Bos taurus ADPRHL1 (Inactive ADP-ribosyltransferase ARH2)

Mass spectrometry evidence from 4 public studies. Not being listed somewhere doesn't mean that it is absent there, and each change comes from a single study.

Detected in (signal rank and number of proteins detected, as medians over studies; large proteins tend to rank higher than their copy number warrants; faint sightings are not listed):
- skeletal muscle; no. 390 of 940 (1 study)
- granulosa cells; no. 1000 of 4100 (1 study)

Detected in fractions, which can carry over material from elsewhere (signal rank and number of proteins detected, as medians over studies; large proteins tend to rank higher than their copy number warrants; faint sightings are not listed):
- heart, mitochondria; no. 830 of 3500 (1 study)

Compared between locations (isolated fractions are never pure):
- outer cortex region 1 vs outer cortex region 2 — soluble fraction of lens cortex fiber cells from bovine lenses — 2x higher (n=4)